Title: Glyctk – Glycerate kinase, Drosophila melanogaster

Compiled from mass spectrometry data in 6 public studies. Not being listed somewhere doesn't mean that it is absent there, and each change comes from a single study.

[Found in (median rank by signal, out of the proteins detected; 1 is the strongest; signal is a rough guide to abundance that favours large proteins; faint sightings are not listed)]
- head | no. 2100 of 5300 (3 studies, 1500 to 3100)
- prepupa | no. 3700 of 6900 (1 study)
- larva | no. 3500 of 5000 (1 study)

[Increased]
- POLγ exonuclease-deficient mtDNA mutator vs tamas wild-type control — fat body of third instar Drosophila melanogaster larvae — 1.6x (n=4)
- P. entomophila infection (6 h) vs uninfected — dissected guts of adult male Drosophila melanogaster — 1.6x (n=5)
- P. entomophila infection (16 h) vs uninfected — dissected guts of adult male Drosophila melanogaster — 2x (n=5)
- P. entomophila infection (16 h) vs uninfected — dissected guts of adult female Drosophila melanogaster — 1.9x (n=5)